Title: IGK@ – IGK@ protein in Homo sapiens [Q6PIL8]

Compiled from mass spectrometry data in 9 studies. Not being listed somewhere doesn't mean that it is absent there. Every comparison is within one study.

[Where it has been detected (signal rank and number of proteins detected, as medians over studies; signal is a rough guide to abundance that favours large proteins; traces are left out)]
- thrombus	#20 of 2300 (1 study)
- vagina (microbial community with Homo sapiens)	#11 of 520 (1 study)
- interventricular septum	#88 of 5400 (1 study)
- lens	#82 of 980 (1 study)
- intervertebral disc	#560 of 1400 (1 study)
- intervertebral disc (Homo sapiens with Mycobacterium tuberculosis)	#670 of 1400 (1 study)

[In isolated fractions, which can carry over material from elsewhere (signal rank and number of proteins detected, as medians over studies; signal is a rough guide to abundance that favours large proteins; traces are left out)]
- breast milk, milk serum	#11 of 200 (1 study)
- NALM-6 cells, SMA-resistant membranes	#62 of 580 (1 study)
- K562 cells, SMA-resistant membranes	#120 of 710 (1 study)
- Jurkat cells, SMA-resistant membranes	#180 of 1500 (1 study)
- HL-60 cells, SMA-resistant membranes	#170 of 1400 (1 study)
- induced pluripotent stem cells, culture medium	#240 of 1600 (1 study)
- KG-1a cells, SMA-resistant membranes	#510 of 2700 (1 study)

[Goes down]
- colorectal adenocarcinoma tissue of colorectal cancer patients vs colonic mucosa of colorectal cancer patients; colorectal adenocarcinoma vs matched benign colonic mucosa: 1.9× (n=15)